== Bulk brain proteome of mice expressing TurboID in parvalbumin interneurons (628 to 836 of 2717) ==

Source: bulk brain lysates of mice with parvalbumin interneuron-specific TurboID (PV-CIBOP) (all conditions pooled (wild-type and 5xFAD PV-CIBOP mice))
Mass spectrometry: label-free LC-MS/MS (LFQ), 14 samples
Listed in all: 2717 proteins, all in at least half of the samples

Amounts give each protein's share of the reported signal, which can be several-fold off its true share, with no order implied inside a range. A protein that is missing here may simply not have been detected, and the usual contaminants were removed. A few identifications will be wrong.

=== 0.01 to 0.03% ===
Abi2 (Abl interactor 2) [P62484]; Ablim1 (Actin-binding LIM protein 1) [Q8K4G5]; Abr (Active breakpoint cluster region-related protein) [Q5SSL4]; Acadl (Long-chain specific acyl-CoA dehydrogenase, mitochondrial) [P51174]; Acsbg1 (Long-chain-fatty-acid--CoA ligase ACSBG1) [Q99PU5]; Actn2 (Alpha-actinin-2) [Q9JI91]; Actr1a (Alpha-centractin) [P61164]; Adap1 (ArfGAP with dual PH domains 1) [E9PY16]; Add3 (Gamma-adducin) [Q9QYB5]; Adgrv1 (Adhesion G-protein coupled receptor V1) [Q8VHN7]; Adh5 (Alcohol dehydrogenase class-3) [P28474]; Adk (Adenosine kinase) [P55264]; Ahcy (Adenosylhomocysteinase) [P50247]; Ak3 (GTP:AMP phosphotransferase AK3, mitochondrial) [Q9WTP7]; Akr1a1 (Aldo-keto reductase family 1 member A1) [Q9JII6]; Anp32a (Acidic leucine-rich nuclear phosphoprotein 32 family member A) [O35381]; Anxa7 (Annexin A7) [Q07076]; Arfgap1 (ADP-ribosylation factor GTPase-activating protein 1) [Q9EPJ9]; Arhgap1 (Rho GTPase-activating protein 1) [Q5FWK3]; Arhgef2 (Rho guanine nucleotide exchange factor 2) [Q60875].
Arl8a (ADP-ribosylation factor-like protein 8A) [Q8VEH3]; Atcay (Caytaxin) [Q8BHE3]; Atic (Bifunctional purine biosynthesis protein ATIC) [Q9CWJ9]; Atp5mg (ATP synthase F(0) complex subunit g, mitochondrial) [Q9CPQ8]; Auh (Methylglutaconyl-CoA hydratase, mitochondrial) [Q9JLZ3]; Cadm1 (Cell adhesion molecule 1) [Q8R5M8]; Cadm4 (Cell adhesion molecule 4) [Q8R464]; Calb2 (Calretinin) [Q08331]; Caskin1 (Caskin-1) [Q6P9K8]; Cct7 (T-complex protein 1 subunit eta) [P80313]; Cfl2 (Cofilin-2) [P45591]; Clasp2 (CLIP-associating protein 2) [Q8BRT1]; Cmpk1 (UMP-CMP kinase) [Q9DBP5]; Cndp2 (Cytosolic non-specific dipeptidase) [Q9D1A2]; Cntnap2 (Contactin-associated protein-like 2) [Q9CPW0]; Cops4 (COP9 signalosome complex subunit 4) [O88544]; Coro1c (Coronin-1C) [Q9WUM4]; Cotl1 (Coactosin-like protein) [Q9CQI6]; Cox6c (Cytochrome c oxidase subunit 6C) [Q9CPQ1]; Cplx1 (Complexin-1) [P63040].
Cse1l (Exportin-2) [Q9ERK4]; Ctsb (Cathepsin B) [P10605]; Ctsd (Cathepsin D) [P18242]; Cyb5r3 (NADH-cytochrome b5 reductase 3) [Q9DCN2]; Cyld (Ubiquitin carboxyl-terminal hydrolase CYLD) [Q80TQ2]; Dars1 (Aspartate--tRNA ligase, cytoplasmic) [Q922B2]; Ddx1 (ATP-dependent RNA helicase DDX1) [Q91VR5]; Ddx39b/Ddx39a (Spliceosome RNA helicase Ddx39b) [Q9Z1N5]; Ddx3x/D1Pas1 (ATP-dependent RNA helicase DDX3X) [Q62167]; Dhx9 (ATP-dependent RNA helicase A) [O70133]; Diras2 (GTP-binding protein Di-Ras2) [Q5PR73]; Dnm2 (Dynamin-2) [P39054]; Dusp3 (Dual specificity protein phosphatase 3) [Q9D7X3]; Dync1i2 (Cytoplasmic dynein 1 intermediate chain 2) [O88487]; Eef1b (Elongation factor 1-beta) [O70251]; Eef1d (Elongation factor 1-delta) [P57776]; Efhd2 (EF-hand domain-containing protein D2) [Q9D8Y0]; Eif4h (Eukaryotic translation initiation factor 4H) [Q9WUK2]; Eif5a (Eukaryotic translation initiation factor 5A-1) [P63242]; Elob (Elongin-B) [P62869].
Epn1 (Epsin-1) [Q80VP1]; Esd (S-formylglutathione hydrolase) [Q9R0P3]; Etfa (Electron transfer flavoprotein subunit alpha, mitochondrial) [Q99LC5]; Fabp5 (Fatty acid-binding protein 5) [Q05816]; Fus (RNA-binding protein FUS) [P56959]; Gabrb2 (Gamma-aminobutyric acid receptor subunit beta-2) [P63137]; Ganab (Neutral alpha-glucosidase AB) [Q8BHN3]; Gdap1 (Ganglioside-induced differentiation-associated protein 1) [O88741]; Gdap1l1 (Ganglioside-induced differentiation-associated protein 1-like 1) [Q8VE33]; Git1 (ARF GTPase-activating protein GIT1) [Q68FF6]; Glrx5 (Glutaredoxin-related protein 5, mitochondrial) [Q80Y14]; Gmfb (Glia maturation factor beta) [Q9CQI3]; Gna11 (Guanine nucleotide-binding protein subunit alpha-11) [P21278]; Gnas (Guanine nucleotide-binding protein G(s) subunit alpha isoforms short) [P63094]; Gpd1 (Glycerol-3-phosphate dehydrogenase [NAD(+)], cytoplasmic) [P13707]; Grb2 (Growth factor receptor-bound protein 2) [Q60631]; Gria1 (Glutamate receptor) [Q7TNB5]; Gria3 (Glutamate receptor) [A2VDF5]; Grin2b (Glutamate receptor ionotropic, NMDA 2B) [Q01097]; Gsk3b (Glycogen synthase kinase-3 beta) [Q9WV60].
H1-0 (Histone H1.0) [P10922]; Hadhb (Trifunctional enzyme subunit beta, mitochondrial) [Q99JY0]; Hdgf (Hepatoma-derived growth factor) [P51859]; Hdgfl3 (Hepatoma-derived growth factor-related protein 3) [Q9JMG7]; Hnrnpa0 (Heterogeneous nuclear ribonucleoprotein A0) [Q9CX86]; Hnrnpc (Heterogeneous nuclear ribonucleoproteins C1/C2) [Q9Z204]; Hnrnpm (Heterogeneous nuclear ribonucleoprotein M) [Q9D0E1]; Hnrnpul2 (Heterogeneous nuclear ribonucleoprotein U-like protein 2) [Q00PI9]; Hprt1 (Hypoxanthine-guanine phosphoribosyltransferase) [P00493]; Hsd17b10 (3-hydroxyacyl-CoA dehydrogenase type-2) [O08756]; Idh1 (Isocitrate dehydrogenase [NADP] cytoplasmic) [O88844]; Itpka (Inositol-trisphosphate 3-kinase A) [Q8R071]; Ivd (Isovaleryl-CoA dehydrogenase, mitochondrial) [Q9JHI5]; Kcnab2 (Voltage-gated potassium channel subunit beta-2) [P62482]; Khsrp (Far upstream element-binding protein 2) [Q3U0V1]; Kiaa0513 (Uncharacterized protein KIAA0513) [Q8R0A7]; Kif21a (Kinesin-like protein KIF21A) [Q9QXL2]; Kif2a (Kinesin-like protein KIF2A) [P28740]; Kif5c (Kinesin heavy chain isoform 5C) [P28738]; Klc1 (Kinesin light chain 1) [O88447].
Lmnb1 (Lamin-B1) [P14733]; Lrpprc (Leucine-rich PPR motif-containing protein, mitochondrial) [Q6PB66]; Lta4h (Leukotriene A-4 hydrolase) [P24527]; Ly6h (Lymphocyte antigen 6H) [Q9WUC3]; Madd (MAP kinase-activating death domain protein) [Q80U28]; Mal2 (Protein MAL2) [Q8BI08]; Maoa (Amine oxidase [flavin-containing] A) [Q64133]; Map4 (Microtubule-associated protein 4) [P27546]; Mapk3 (Mitogen-activated protein kinase 3) [Q63844]; Mgll (Monoglyceride lipase) [O35678]; Mgst3 (Glutathione S-transferase 3, mitochondrial) [Q9CPU4]; Mink1 (Misshapen-like kinase 1) [Q9JM52]; Mtatp8 (ATP synthase F(0) complex subunit 8) [P03930]; Myh9 (Myosin-9) [Q8VDD5]; Myl12b (Myosin regulatory light chain 12B) [Q3THE2]; Myo18a (Unconventional myosin-XVIIIa) [Q9JMH9]; Nars1 (Asparagine--tRNA ligase, cytoplasmic) [Q8BP47]; Ndrg3 (Protein NDRG3) [Q9QYF9]; Ndufa12 (NADH dehydrogenase [ubiquinone] 1 alpha subcomplex subunit 12) [Q7TMF3]; Ndufa13 (NADH dehydrogenase [ubiquinone] 1 alpha subcomplex subunit 13) [Q9ERS2].
Ndufb3 (NADH dehydrogenase [ubiquinone] 1 beta subcomplex subunit 3) [Q9CQZ6]; Ndufb7 (NADH dehydrogenase [ubiquinone] 1 beta subcomplex subunit 7) [Q9CR61]; Ndufb8 (NADH dehydrogenase [ubiquinone] 1 beta subcomplex subunit 8, mitochondrial) [Q9D6J5]; Ndufb9 (NADH dehydrogenase [ubiquinone] 1 beta subcomplex subunit 9) [Q9CQJ8]; Ndufs5 (NADH dehydrogenase [ubiquinone] iron-sulfur protein 5) [Q99LY9]; Ndufs8 (NADH dehydrogenase [ubiquinone] iron-sulfur protein 8, mitochondrial) [Q8K3J1]; Nherf1 (Na(+)/H(+) exchange regulatory cofactor NHE-RF1) [P70441]; Nipsnap2 (Protein NipSnap homolog 2) [O55126]; Nrxn1 (Neurexin-1) [Q9CS84]; Ogt (UDP-N-acetylglucosamine--peptide N-acetylglucosaminyltransferase 110 kDa subunit) [Q8CGY8]; Pafah1b2 (Platelet-activating factor acetylhydrolase IB subunit alpha2) [Q61206]; Pals2 (Protein PALS2) [Q9JLB0]; Pcbp1 (Poly(rC)-binding protein 1) [P60335]; Pcdh1 (Protocadherin 1) [F7BJK1]; Pcsk1n (ProSAAS) [Q9QXV0]; Pde1a (Dual specificity calcium/calmodulin-dependent 3',5'-cyclic nucleotide phosphodiesterase 1A) [Q61481]; Pdhx (Pyruvate dehydrogenase protein X component, mitochondrial) [Q8BKZ9]; Pdia6 (Protein disulfide-isomerase A6) [Q922R8]; Pdxk (Pyridoxal kinase) [Q8K183]; Pdxp (Chronophin) [P60487].
Pip4k2b (Phosphatidylinositol 5-phosphate 4-kinase type-2 beta) [Q80XI4]; Ppa2 (Inorganic pyrophosphatase 2, mitochondrial) [Q91VM9]; Ppid (Peptidyl-prolyl cis-trans isomerase D) [Q9CR16]; Ppme1 (Protein phosphatase methylesterase 1) [Q8BVQ5]; Ppp1r9a (Protein phosphatase 1, regulatory subunit 9A) [H3BKQ7]; Ppp3cb (Serine/threonine-protein phosphatase 2B catalytic subunit beta isoform) [P48453]; Ppp5c (Serine/threonine-protein phosphatase 5) [Q60676]; Prkaca (cAMP-dependent protein kinase catalytic subunit alpha) [P05132]; Prkar2a (cAMP-dependent protein kinase type II-alpha regulatory subunit) [P12367]; Prmt1 (Protein arginine N-methyltransferase 1) [Q9JIF0]; Prps1 (Ribose-phosphate pyrophosphokinase 1) [Q9D7G0]; Prrt2 (Proline-rich transmembrane protein 2) [E9PUL5]; Psat1 (Phosphoserine aminotransferase) [Q99K85]; Psip1 (PC4 and SFRS1-interacting protein) [Q99JF8]; Psma1 (Proteasome subunit alpha type-1) [Q9R1P4]; Psma3 (Proteasome subunit alpha type-3) [O70435]; Psma6 (Proteasome subunit alpha type-6) [Q9QUM9]; Psmd2 (26S proteasome non-ATPase regulatory subunit 2) [Q8VDM4]; Ptk2b (Protein-tyrosine kinase 2-beta) [Q9QVP9]; Ptpa (Serine/threonine-protein phosphatase 2A activator) [P58389].
Rab10 (Ras-related protein Rab-10) [P61027]; Rab3c (Ras-related protein Rab-3C) [P62823]; Rab4b (Ras-related protein Rab-4B) [Q91ZR1]; Rala (Ras-related protein Ral-A) [P63321]; Ranbp1 (Ran-specific GTPase-activating protein) [P34022]; Rap2a/Rap2c (Ras-related protein Rap-2a) [Q80ZJ1]; Rasal1 (RasGAP-activating-like protein 1) [Q9Z268]; Rpl17 (Large ribosomal subunit protein uL22) [Q9CPR4]; Rpl18 (Large ribosomal subunit protein eL18) [P35980]; Rpl27 (Large ribosomal subunit protein eL27) [P61358]; Rpl27a (Large ribosomal subunit protein uL15) [P14115]; Rpl3 (Large ribosomal subunit protein uL3) [P27659]; Rpl5 (Large ribosomal subunit protein uL18) [P47962]; Rpl8 (Large ribosomal subunit protein uL2) [P62918]; Rps12 (Small ribosomal subunit protein eS12) [P63323]; Rps16 (Small ribosomal subunit protein uS9) [P14131]; Rps19 (Small ribosomal subunit protein eS19) [Q9CZX8]; Rps20 (Small ribosomal subunit protein uS10) [P60867]; Rps3a (Small ribosomal subunit protein eS1) [P97351]; Rps4x (Small ribosomal subunit protein eS4) [P62702].
Rtcb (RNA-splicing ligase RtcB homolog) [Q99LF4]; Samm50 (Sorting and assembly machinery component 50 homolog) [Q8BGH2]; Scamp1 (Secretory carrier-associated membrane protein 1) [Q8K021]; Scn2a (Sodium channel protein type 2 subunit alpha) [B1AWN6]; Sdhb (Succinate dehydrogenase [ubiquinone] iron-sulfur subunit, mitochondrial) [Q9CQA3]; Set (Protein SET) [Q9EQU5]; Sh3gl1 (Endophilin-A2) [Q62419]; Shank2 (SH3 and multiple ankyrin repeat domains protein 2) [Q80Z38]; Shank3 (SH3 and multiple ankyrin repeat domains protein 3) [Q4ACU6]; Slc32a1 (Vesicular inhibitory amino acid transporter) [O35633]; Sptb (Spectrin beta chain, erythrocytic) [P15508]; Srr (Serine racemase) [Q9QZX7]; Srsf3 (Serine/arginine-rich splicing factor 3) [P84104]; Strap (Serine-threonine kinase receptor-associated protein) [Q9Z1Z2]; Syncrip (Heterogeneous nuclear ribonucleoprotein Q) [Q7TMK9]; Taldo1 (Transaldolase) [Q93092]; Tardbp (TAR DNA-binding protein 43) [Q921F2]; Tln2 (Talin-2) [Q71LX4]; Tollip (Toll-interacting protein) [Q9QZ06]; Tom1l2 (TOM1-like protein 2) [Q5SRX1].
Trim2 (Tripartite motif-containing protein 2) [Q9ESN6]; Ttyh1 (Protein tweety homolog 1) [Q9D3A9]; Txnl1 (Thioredoxin-like protein 1) [Q8CDN6]; Ugp2 (UTP--glucose-1-phosphate uridylyltransferase) [Q91ZJ5]; Vapa (Vesicle-associated membrane protein-associated protein A) [Q9WV55]; Vapb (Vesicle-associated membrane protein-associated protein B) [Q9QY76]; Vps29 (Vacuolar protein sorting-associated protein 29) [Q9QZ88]; Wasf1 (Actin-binding protein WASF1) [Q8R5H6]; Ykt6 (Synaptobrevin homolog YKT6) [Q9CQW1].